Title: Saccharomyces cerevisiae AEP1, ATPase expression protein 1, mitochondrial [P32493]

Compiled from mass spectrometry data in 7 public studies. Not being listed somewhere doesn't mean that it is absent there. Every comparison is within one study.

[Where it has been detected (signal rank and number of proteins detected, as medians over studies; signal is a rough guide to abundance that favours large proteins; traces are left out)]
cultured cells: #2100 of 3900 (5 studies, 940 to 2400)

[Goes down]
nitrogen limitation (C/N 30) vs carbon limitation — Saccharomyces cerevisiae chemostat cultures at dilution rate 0.2 per hour — 1.4× (n=2)
nitrogen limitation (C/N 50) vs carbon limitation — Saccharomyces cerevisiae chemostat cultures at dilution rate 0.2 per hour — 1.6× (n=2)

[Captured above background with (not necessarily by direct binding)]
His-Hsc82 pull-down vs untagged strain pull-down — cobalt-affinity pull-downs from UV-irradiated Saccharomyces cerevisiae W303 cells — quantified only in His-Hsc82 WT (n=3)
His-Hsp90-Bpa pull-down vs untagged strain pull-down — cobalt-affinity pull-downs from UV-irradiated Saccharomyces cerevisiae W303 cells — quantified only in Hsp90-Bpa (n=3)
FLAG-tagged Jlp2 pull-down vs HA-tagged Jlp2 control — anti-FLAG pull-downs from Saccharomyces cerevisiae cells — 59× (n=4)